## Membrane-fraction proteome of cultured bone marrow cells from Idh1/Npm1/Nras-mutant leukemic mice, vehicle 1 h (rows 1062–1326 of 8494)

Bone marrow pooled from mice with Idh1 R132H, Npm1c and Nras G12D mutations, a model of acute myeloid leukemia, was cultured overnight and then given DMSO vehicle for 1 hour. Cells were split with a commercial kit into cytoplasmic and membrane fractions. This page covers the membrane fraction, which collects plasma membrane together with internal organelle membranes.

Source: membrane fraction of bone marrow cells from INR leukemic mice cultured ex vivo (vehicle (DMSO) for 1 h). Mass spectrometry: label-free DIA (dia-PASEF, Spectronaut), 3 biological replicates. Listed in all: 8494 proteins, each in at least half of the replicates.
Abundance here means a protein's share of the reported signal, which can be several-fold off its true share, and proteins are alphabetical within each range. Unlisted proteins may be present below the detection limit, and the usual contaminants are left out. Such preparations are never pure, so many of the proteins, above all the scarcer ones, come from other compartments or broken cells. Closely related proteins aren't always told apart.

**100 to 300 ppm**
  Abhd16a (Phosphatidylserine lipase ABHD16A) [usual location: membrane]
  Acadsb (Short/branched chain specific acyl-CoA dehydrogenase, mitochondrial) [usual location: mitochondrion]
  Acot2 (Acyl-coenzyme A thioesterase 2, mitochondrial) [usual location: mitochondrion]
  Acot7 (Cytosolic acyl coenzyme A thioester hydrolase) [usual location: cytoplasm and cytosol]
  Acsl4 (Long-chain-fatty-acid--CoA ligase 4) [usual location: mitochondrion and peroxisome]
  Acss1 (Acetyl-coenzyme A synthetase 2-like, mitochondrial) [usual location: mitochondrion]
  Adam10 (Disintegrin and metalloproteinase domain-containing protein 10) [usual location: cell membrane and Golgi]
  Adam17 (Disintegrin and metalloproteinase domain-containing protein 17) [usual location: cell membrane and secreted]
  Adar (Double-stranded RNA-specific adenosine deaminase) [usual location: cytoplasm and nucleus]
  Adgre5 (Adhesion G protein-coupled receptor E5) [usual location: cell membrane and secreted]
  Adss2 (Adenylosuccinate synthetase isozyme 2) [usual location: cytoplasm and mitochondrion]
  Agps (Alkyldihydroxyacetonephosphate synthase, peroxisomal) [usual location: peroxisome]
  Ak3 (GTP:AMP phosphotransferase AK3, mitochondrial) [usual location: mitochondrion]
  Aldh4a1 (Delta-1-pyrroline-5-carboxylate dehydrogenase, mitochondrial) [usual location: mitochondrion]
  Aldh6a1 (Methylmalonate-semialdehyde/malonate-semialdehyde dehydrogenase [acylating], mitochondrial) [usual location: mitochondrion]
  Amfr (E3 ubiquitin-protein ligase AMFR) [usual location: endoplasmic reticulum]
  Anp32e (Acidic leucine-rich nuclear phosphoprotein 32 family member E) [usual location: cytoplasm and nucleus]
  Ap1b1 (AP-1 complex subunit beta-1) [usual location: cytoplasmic vesicle and clathrin-coated vesicle membrane]
  Ap1m1 (AP-1 complex subunit mu-1) [usual location: Golgi and cytoplasmic vesicle]
  Ap2s1 (AP-2 complex subunit sigma) [usual location: cell membrane and membrane]
  Apoo (MICOS complex subunit Mic26) [usual location: mitochondrion and endoplasmic reticulum]
  Arhgap17 (Rho GTPase-activating protein 17) [usual location: membrane and cytoplasm]
  Arih1 (E3 ubiquitin-protein ligase ARIH1) [usual location: cytoplasm and nucleus]
  Armc10 (Armadillo repeat-containing protein 10) [usual location: endoplasmic reticulum and mitochondrion]
  Ass1 (Argininosuccinate synthase) [usual location: cytoplasm and cytosol]
  Atad1 (Outer mitochondrial transmembrane helix translocase) [usual location: mitochondrion and peroxisome]
  Atad3a (ATPase family AAA domain-containing protein 3A) [usual location: mitochondrion]
  Atp13a1 (Endoplasmic reticulum transmembrane helix translocase) [usual location: endoplasmic reticulum]
  Atp2b4 (Plasma membrane calcium-transporting ATPase 4) [usual location: membrane and cell projection]
  Bcap29 (B-cell receptor-associated protein 29) [usual location: endoplasmic reticulum]
  Bcl2l13 (Bcl-2-like protein 13) [usual location: mitochondrion]
  Bpnt2 (Golgi-resident adenosine 3',5'-bisphosphate 3'-phosphatase) [usual location: Golgi]
  Bsg (Basigin) [usual location: cell membrane and photoreceptor inner segment]
  Bst2 (Bone marrow stromal antigen 2) [usual location: Golgi and cell membrane]
  Bzw1 (eIF5-mimic protein 2)
  Ccdc47 (PAT complex subunit CCDC47) [usual location: endoplasmic reticulum and rough endoplasmic reticulum membrane]
  Ccr1 (C-C chemokine receptor type 1) [usual location: cell membrane]
  Cct7 (T-complex protein 1 subunit eta) [usual location: cytoplasm]
  Cd93 (Complement component C1q receptor) [usual location: cell membrane]
  Chchd3 (MICOS complex subunit Mic19) [usual location: mitochondrion and cytoplasm]
  Chmp2a (Charged multivesicular body protein 2a) [usual location: late endosome membrane and cytoplasm]
  Clec12a (C-type lectin domain family 12 member A) [usual location: cell membrane]
  Clint1 (Clathrin interactor 1) [usual location: cytoplasm and perinuclear region]
  Cmpk1 (UMP-CMP kinase) [usual location: nucleus and cytoplasm]
  Cnbp (CCHC-type zinc finger nucleic acid binding protein) [usual location: nucleus and cytoplasm]
  Coa3 (Cytochrome c oxidase assembly factor 3 homolog, mitochondrial) [usual location: mitochondrion]
  Comtd1 (Catechol O-methyltransferase domain-containing protein 1) [usual location: membrane]
  Cope (Coatomer subunit epsilon) [usual location: cytoplasm and Golgi]
  Copg1 (Coatomer subunit gamma-1) [usual location: cytoplasm and cytosol]
  Copz1 (Coatomer subunit zeta-1) [usual location: cytoplasm and Golgi]
  Coro1c (Coronin-1C) [usual location: cell membrane and cell projection]
  Cpne3 (Copine-3) [usual location: nucleus and cytoplasm]
  Cr1l (Complement component receptor 1-like protein) [usual location: membrane]
  Cse1l (Exportin-2) [usual location: cytoplasm and nucleus]
  Csf2ra (Granulocyte-macrophage colony-stimulating factor receptor subunit alpha) [usual location: membrane]
  Cutc (Copper homeostasis protein cutC homolog) [usual location: cytoplasm and nucleus]
  Cyp20a1 (Cytochrome P450 20A1) [usual location: membrane]
  Dap3 (Small ribosomal subunit protein mS29) [usual location: mitochondrion]
  Dctn2 (Dynactin subunit 2) [usual location: cytoplasm and cytoskeleton]
  Dnajc8 (DnaJ homolog subfamily C member 8) [usual location: nucleus]
  Dnase2 (Deoxyribonuclease-2-alpha) [usual location: lysosome]
  Dnm1 (Dynamin-1) [usual location: cell membrane and membrane]
  Dpp4 (Dipeptidyl peptidase 4) [usual location: secreted and cell membrane]
  Dpysl2 (Dihydropyrimidinase-related protein 2) [usual location: cytoplasm and cytosol]
  Dynll1 (Dynein light chain 1, cytoplasmic) [usual location: cytoplasm and cytoskeleton]
  Eftud2 (116 kDa U5 small nuclear ribonucleoprotein component) [usual location: nucleus]
  Eif1 (Eukaryotic translation initiation factor 1) [usual location: cytoplasm]
  Eif2s1 (Eukaryotic translation initiation factor 2 subunit 1) [usual location: cytoplasm and stress granule]
  Eif2s3x (Eukaryotic translation initiation factor 2 subunit 3, X-linked) [usual location: cytoplasm and cytosol]
  Eif3b (Eukaryotic translation initiation factor 3 subunit B) [usual location: cytoplasm and stress granule]
  Eif3c (Eukaryotic translation initiation factor 3 subunit C) [usual location: cytoplasm]
  Eif3e (Eukaryotic translation initiation factor 3 subunit E) [usual location: cytoplasm and nucleus]
  Eif4h (Eukaryotic translation initiation factor 4H) [usual location: cytoplasm and perinuclear region]
  Emc2 (ER membrane protein complex subunit 2) [usual location: endoplasmic reticulum]
  Emc7 (Endoplasmic reticulum membrane protein complex subunit 7) [usual location: endoplasmic reticulum]
  Eno2 (Gamma-enolase) [usual location: cytoplasm and cell membrane]
  Epb41l2 (Band 4.1-like protein 2) [usual location: cytoplasm and cytoskeleton]
  Ercc4 (DNA repair endonuclease XPF) [usual location: nucleus and chromosome]
  Erg28 (Ergosterol biosynthetic protein 28 homolog) [usual location: endoplasmic reticulum]
  Esd (S-formylglutathione hydrolase) [usual location: cytoplasm and cytoplasmic vesicle]
  Fabp5 (Fatty acid-binding protein 5) [usual location: cytoplasm and nucleus]
  Fgd2 (FYVE, RhoGEF and PH domain-containing protein 2) [usual location: cytoplasm and nucleus]
  Fkbp3 (Peptidyl-prolyl cis-trans isomerase FKBP3) [usual location: nucleus]
  Fkbp5 (Peptidyl-prolyl cis-trans isomerase FKBP5) [usual location: cytoplasm and nucleus]
  Flnb (Filamin-B) [usual location: cytoplasm and cell cortex]
  Fn1 (Fibronectin) [usual location: secreted and extracellular space]
  G6pc3 (Glucose-6-phosphatase 3) [usual location: endoplasmic reticulum]
  Gar1 (H/ACA ribonucleoprotein complex subunit 1) [usual location: nucleus and nucleolus]
  Gba1 (Lysosomal acid glucosylceramidase) [usual location: lysosome]
  Gda (Guanine deaminase)
  Ghitm (Growth hormone-inducible transmembrane protein) [usual location: mitochondrion]
  Glipr2 (Golgi-associated plant pathogenesis-related protein 1) [usual location: Golgi]
  Glod4 (Glyoxalase domain-containing protein 4) [usual location: mitochondrion]
  Gns (N-acetylglucosamine-6-sulfatase) [usual location: lysosome]
  Grn (Progranulin) [usual location: secreted and lysosome]
  Gsn (Gelsolin) [usual location: cytoplasm and cytoskeleton]
  Gstm3 (Glutathione S-transferase Mu 3) [usual location: cytoplasm]
  Gtf2i (General transcription factor II-I) [usual location: cytoplasm and nucleus]
  H2-DMa (Class II histocompatibility antigen, M alpha chain) [usual location: late endosome membrane and lysosome]
  H2-Eb1 (H-2 class II histocompatibility antigen, E-B beta chain) [usual location: membrane]
  Hccs (Holocytochrome c-type synthase) [usual location: mitochondrion and membrane]
  Hcfc1 (Host cell factor 1) [usual location: nucleus and cytoplasm]
  Hexa (Beta-hexosaminidase subunit alpha) [usual location: lysosome]
  Hpcal1 (Hippocalcin-like protein 1) [usual location: membrane]
  Hras (GTPase HRas) [usual location: cell membrane and Golgi]
  Htra2 (Serine protease HTRA2, mitochondrial) [usual location: mitochondrion]
  Ide (Insulin-degrading enzyme) [usual location: cytoplasm and cytosol]
  Ikzf1 (DNA-binding protein Ikaros) [usual location: nucleus and cytoplasm]
  Ilf2 (Interleukin enhancer-binding factor 2) [usual location: nucleus and nucleolus]
  Ilvbl (2-hydroxyacyl-CoA lyase 2) [usual location: endoplasmic reticulum]
  Itga5 (Integrin alpha-5) [usual location: cell membrane and cell junction]
  Itgax (Integrin alpha-X) [usual location: membrane]
  Itm2b (Integral membrane protein 2B) [usual location: Golgi and cell membrane]
  Itpr1 (Inositol 1,4,5-trisphosphate-gated calcium channel ITPR1) [usual location: endoplasmic reticulum and cytoplasmic vesicle]
  Kdm1a (Lysine-specific histone demethylase 1A) [usual location: nucleus and chromosome]
  Kgd4 (Alpha-ketoglutarate dehydrogenase component 4) [usual location: mitochondrion]
  Kpna2 (Importin subunit alpha-1) [usual location: cytoplasm and nucleus]
  Kras (GTPase KRas) [usual location: cell membrane and endomembrane system]
  Lamtor1 (Ragulator complex protein LAMTOR1) [usual location: lysosome and late endosome membrane]
  Lamtor4 (Ragulator complex protein LAMTOR4) [usual location: lysosome]
  Lims1 (LIM and senescent cell antigen-like-containing domain protein 1) [usual location: cell junction and focal adhesion]
  Lmnb2 (Lamin-B2) [usual location: nucleus]
  Lpcat1 (Lysophosphatidylcholine acyltransferase 1) [usual location: endoplasmic reticulum and Golgi]
  Lsm4 (U6 snRNA-associated Sm-like protein LSm4) [usual location: nucleus]
  Luc7l (Putative RNA-binding protein Luc7-like 1)
  Ly86 (Lymphocyte antigen 86) [usual location: secreted and extracellular space]
  Lypla1 (Acyl-protein thioesterase 1) [usual location: cytoplasm and cell membrane]
  Lypla2 (Acyl-protein thioesterase 2) [usual location: cytoplasm]
  Macf1 (Microtubule-actin cross-linking factor 1, isoforms 1/2/3/4) [usual location: cytoplasm and cytoskeleton]
  Macroh2a1 (Core histone macro-H2A.1) [usual location: nucleus and chromosome]
  Man2a1 (Alpha-mannosidase 2) [usual location: Golgi]
  Mapk3 (Mitogen-activated protein kinase 3) [usual location: cytoplasm and nucleus]
  Mboat7 (Membrane-bound acylglycerophosphatidylinositol O-acyltransferase MBOAT7) [usual location: endoplasmic reticulum]
  Mecr (Enoyl-[acyl-carrier-protein] reductase, mitochondrial) [usual location: mitochondrion]
  Mia2 (Melanoma inhibitory activity protein 2) [usual location: endoplasmic reticulum]
  Mmut (Methylmalonyl-CoA mutase, mitochondrial) [usual location: mitochondrion and cytoplasm]
  Mrpl9 (Large ribosomal subunit protein bL9m) [usual location: mitochondrion]
  Mrps2 (Small ribosomal subunit protein uS2m) [usual location: mitochondrion]
  Mrps23 (Small ribosomal subunit protein mS23) [usual location: mitochondrion]
  Msmo1 (Methylsterol monooxygenase 1) [usual location: endoplasmic reticulum]
  Mtrex (Exosome RNA helicase MTR4) [usual location: nucleus and nucleoplasm]
  Nars1 (Asparagine--tRNA ligase, cytoplasmic) [usual location: cytoplasm]
  Naxd (ATP-dependent (S)-NAD(P)H-hydrate dehydratase) [usual location: mitochondrion]
  Ncf1 (Neutrophil cytosol factor 1) [usual location: cytoplasm and cytosol]
  Ndufa5 (NADH dehydrogenase [ubiquinone] 1 alpha subcomplex subunit 5) [usual location: mitochondrion]
  Ndufa6 (NADH dehydrogenase [ubiquinone] 1 alpha subcomplex subunit 6) [usual location: mitochondrion]
  Ndufa7 (NADH dehydrogenase [ubiquinone] 1 alpha subcomplex subunit 7) [usual location: mitochondrion]
  Ndufb1 (NADH dehydrogenase [ubiquinone] 1 beta subcomplex subunit 1) [usual location: mitochondrion]
  Ndufb11 (NADH dehydrogenase [ubiquinone] 1 beta subcomplex subunit 11, mitochondrial) [usual location: mitochondrion]
  Ndufb4 (NADH dehydrogenase [ubiquinone] 1 beta subcomplex subunit 4) [usual location: mitochondrion]
  Ndufs5 (NADH dehydrogenase [ubiquinone] iron-sulfur protein 5) [usual location: mitochondrion]
  Ndufs6 (NADH dehydrogenase [ubiquinone] iron-sulfur protein 6, mitochondrial) [usual location: mitochondrion]
  Nherf1 (Na(+)/H(+) exchange regulatory cofactor NHE-RF1) [usual location: cytoplasm and apical cell membrane]
  Nme4 (Nucleoside diphosphate kinase, mitochondrial) [usual location: mitochondrion]
  Nsun2 (RNA cytosine C(5)-methyltransferase NSUN2) [usual location: nucleus and nucleolus]
  Nup210 (Nuclear pore membrane glycoprotein 210) [usual location: nucleus and nuclear pore complex]
  Nup85 (Nuclear pore complex protein Nup85) [usual location: nucleus and nuclear pore complex]
  Nup93 (Nuclear pore complex protein Nup93) [usual location: nucleus and nuclear pore complex]
  Ociad1 (OCIA domain-containing protein 1) [usual location: endosome]
  Opa1 (Dynamin-like GTPase OPA1, mitochondrial) [usual location: mitochondrion]
  P4ha1 (Prolyl 4-hydroxylase subunit alpha-1) [usual location: endoplasmic reticulum]
  Pabpn1 (Polyadenylate-binding protein 2) [usual location: cytoplasm and nucleus]
  Parvg (Gamma-parvin) [usual location: cell junction and focal adhesion]
  Pcyox1l (Prenylcysteine oxidase 1-like) [usual location: secreted]
  Pdcd10 (Programmed cell death protein 10) [usual location: cytoplasm and Golgi]
  Pds5a (Sister chromatid cohesion protein PDS5 homolog A) [usual location: nucleus]
  Pdzd4 (PDZ domain-containing protein 4) [usual location: cytoplasm and cell cortex]
  Pigk (GPI-anchor transamidase) [usual location: endoplasmic reticulum]
  Pip4p1 (Type 1 phosphatidylinositol 4,5-bisphosphate 4-phosphatase) [usual location: late endosome membrane and lysosome]
  Pirb (Paired immunoglobulin-like receptor B) [usual location: cell membrane]
  Plch1 (1-phosphatidylinositol 4,5-bisphosphate phosphodiesterase eta-1) [usual location: cytoplasm and membrane]
  Plod3 (Multifunctional procollagen lysine hydroxylase and glycosyltransferase LH3) [usual location: rough endoplasmic reticulum and endoplasmic reticulum]
  Plxnb2 (Plexin-B2) [usual location: cell membrane]
  Pofut1 (GDP-fucose protein O-fucosyltransferase 1) [usual location: endoplasmic reticulum]
  Poldip2 (Polymerase delta-interacting protein 2) [usual location: mitochondrion and nucleus]
  Pon2 (Serum paraoxonase/arylesterase 2) [usual location: membrane]
  Ppp1ca (Serine/threonine-protein phosphatase PP1-alpha catalytic subunit) [usual location: cytoplasm and nucleus]
  Ppp1cc (Serine/threonine-protein phosphatase PP1-gamma catalytic subunit) [usual location: cytoplasm and nucleus]
  Prkar1a (cAMP-dependent protein kinase type I-alpha regulatory subunit) [usual location: cell membrane]
  Prpf40a (Pre-mRNA-processing factor 40 homolog A) [usual location: nucleus]
  Psen1 (Presenilin-1) [usual location: endoplasmic reticulum and Golgi]
  Psma3 (Proteasome subunit alpha type-3) [usual location: cytoplasm and nucleus]
  Psma4 (Proteasome subunit alpha type-4) [usual location: cytoplasm and nucleus]
  Psma5 (Proteasome subunit alpha type-5) [usual location: cytoplasm and nucleus]
  Psma6 (Proteasome subunit alpha type-6) [usual location: cytoplasm and nucleus]
  Psmb1 (Proteasome subunit beta type-1) [usual location: cytoplasm and nucleus]
  Psmb2 (Proteasome subunit beta type-2) [usual location: cytoplasm and nucleus]
  Psme2 (Proteasome activator complex subunit 2)
  Pspc1 (Paraspeckle component 1) [usual location: nucleus and nucleolus]
  Ptges3 (Prostaglandin E synthase 3) [usual location: cytoplasm]
  Ptpre (Receptor-type tyrosine-protein phosphatase epsilon) [usual location: cell membrane and cytoplasm]
  Pygl (Glycogen phosphorylase, liver form) [usual location: cytoplasm and cytosol]
  Rab35 (Ras-related protein Rab-35) [usual location: cell membrane and membrane]
  Rab44 (Ras-related protein Rab-44) [usual location: cell membrane]
  Rab4b (Ras-related protein Rab-4B) [usual location: cell membrane and early endosome membrane]
  Rap2b (Ras-related protein Rap-2b) [usual location: recycling endosome membrane]
  Raver1 (Ribonucleoprotein PTB-binding 1) [usual location: nucleus and cytoplasm]
  Rftn1 (Raftlin) [usual location: cell membrane and cytoplasm]
  Rnps1 (RNA-binding protein with serine-rich domain 1) [usual location: nucleus and cytoplasm]
  Rp2 (Protein XRP2) [usual location: cell membrane and cell projection]
  Rpl36a (Large ribosomal subunit protein eL42) [usual location: cytoplasm]
  Rps24 (Small ribosomal subunit protein eS24) [usual location: cytoplasm and nucleus]
  Rps6ka1 (Ribosomal protein S6 kinase alpha-1) [usual location: nucleus and cytoplasm]
  Rps6ka3 (Ribosomal protein S6 kinase alpha-3) [usual location: nucleus and cytoplasm]
  Rttn (Rotatin) [usual location: cytoplasm and cytoskeleton]
  Sars2 (Serine--tRNA ligase, mitochondrial) [usual location: mitochondrion]
  Sdcbp (Syntenin-1) [usual location: cell junction and focal adhesion]
  Sec16a (Protein transport protein Sec16A) [usual location: endoplasmic reticulum and Golgi]
  Sec23b (Protein transport protein Sec23B) [usual location: cytoplasmic vesicle and copii-coated vesicle membrane]
  Sec62 (Translocation protein SEC62) [usual location: endoplasmic reticulum]
  Sel1l (Protein sel-1 homolog 1) [usual location: endoplasmic reticulum]
  Septin11 (Septin-11) [usual location: cytoplasm and cytoskeleton]
  Serhl (Serine hydrolase-like protein) [usual location: cytoplasm and perinuclear region]
  Sf3b6 (Splicing factor 3B subunit 6) [usual location: nucleus]
  Sh3bgrl (Adapter Sh3bgrl) [usual location: cytoplasm and cytosol]
  Slc25a10 (Mitochondrial dicarboxylate carrier) [usual location: mitochondrion]
  Slc25a22 (Mitochondrial glutamate carrier 1) [usual location: mitochondrion]
  Slc30a9 (Proton-coupled zinc antiporter SLC30A9, mitochondrial) [usual location: mitochondrion and nucleus]
  Slc66a3 (Solute carrier family 66 member 3) [usual location: membrane]
  Slc7a5 (Large neutral amino acids transporter small subunit 1) [usual location: apical cell membrane and cell membrane]
  Smarca5 (SWI/SNF-related matrix-associated actin-dependent regulator of chromatin subfamily A member 5) [usual location: nucleus and chromosome]
  Smarcc1 (SWI/SNF complex subunit SMARCC1) [usual location: nucleus and cytoplasm]
  Smc1a (Structural maintenance of chromosomes protein 1A) [usual location: nucleus and chromosome]
  Smu1 (WD40 repeat-containing protein SMU1) [usual location: cytoplasm and nucleus]
  Snrnp200 (U5 small nuclear ribonucleoprotein 200 kDa helicase) [usual location: nucleus]
  Snrpb2 (U2 small nuclear ribonucleoprotein B'') [usual location: nucleus]
  Sorl1 (Sortilin-related receptor) [usual location: Golgi and endosome membrane]
  Srm (Spermidine synthase)
  Srrm2 (Serine/arginine repetitive matrix protein 2) [usual location: nucleus]
  Srrt (Serrate RNA effector molecule homolog) [usual location: nucleus and nucleoplasm]
  St13 (Hsc70-interacting protein) [usual location: cytoplasm]
  Stat1 (Signal transducer and activator of transcription 1) [usual location: cytoplasm and nucleus]
  Stip1 (Stress-induced-phosphoprotein 1) [usual location: cytoplasm and nucleus]
  Stk10 (Serine/threonine-protein kinase 10) [usual location: cell membrane]
  Syne3 (Nesprin-3) [usual location: nucleus and rough endoplasmic reticulum]
  Tbrg4 (FAST kinase domain-containing protein 4) [usual location: mitochondrion]
  Tcof1 (Treacle protein) [usual location: nucleus and nucleolus]
  Them6 (Protein THEM6) [usual location: secreted]
  Thrap3 (Thyroid hormone receptor-associated protein 3) [usual location: nucleus and nucleoplasm]
  Tial1 (Nucleolysin TIAR) [usual location: nucleus and cytoplasm]
  Timm13 (Mitochondrial import inner membrane translocase subunit Tim13) [usual location: mitochondrion]
  Tlr13 (Toll-like receptor 13) [usual location: endosome membrane]
  Tlr2 (Toll-like receptor 2) [usual location: cell membrane and cytoplasmic vesicle]
  Tlr9 (Toll-like receptor 9) [usual location: endoplasmic reticulum and endosome]
  Tmsb4x (Thymosin beta-4) [usual location: cytoplasm and cytoskeleton]
  Tor1a (Torsin-1A) [usual location: endoplasmic reticulum and nucleus]
  Tpp1 (Tripeptidyl-peptidase 1) [usual location: lysosome and melanosome]
  Trpv2 (Transient receptor potential cation channel subfamily V member 2) [usual location: cell membrane and cytoplasm]
  Tspo (Translocator protein) [usual location: mitochondrion and membrane]
  U2af1l4 (Splicing factor U2AF 26 kDa subunit) [usual location: nucleus and cytoplasm]
  U2surp (U2 snRNP-associated SURP motif-containing protein) [usual location: nucleus]
  Ubxn4 (UBX domain-containing protein 4) [usual location: endoplasmic reticulum and nucleus]
  Ufm1 (Ubiquitin-fold modifier 1) [usual location: nucleus and cytoplasm]
  Unc93b1 (Protein unc-93 homolog B1) [usual location: endoplasmic reticulum and endosome]
  Uqcrq (Cytochrome b-c1 complex subunit 8) [usual location: mitochondrion]
  Vamp7 (Vesicle-associated membrane protein 7) [usual location: cytoplasmic vesicle and secretory vesicle membrane]
  Vapb (Vesicle-associated membrane protein-associated protein B) [usual location: endoplasmic reticulum]
  Vars1 (Valine--tRNA ligase)
  Vcl (Vinculin) [usual location: cell membrane and cell junction]
  Vkorc1l1 (Vitamin K epoxide reductase complex subunit 1-like protein 1) [usual location: endoplasmic reticulum]
  Vps26a (Vacuolar protein sorting-associated protein 26A) [usual location: cytoplasm and endosome membrane]
  Vps29 (Vacuolar protein sorting-associated protein 29) [usual location: cytoplasm and membrane]
  Vrk2 (Serine/threonine-protein kinase VRK2) [usual location: cytoplasm and endoplasmic reticulum]
  Xrn2 (5'-3' exoribonuclease 2) [usual location: nucleus and nucleolus]
  Yme1l1 (ATP-dependent zinc metalloprotease YME1L1) [usual location: mitochondrion]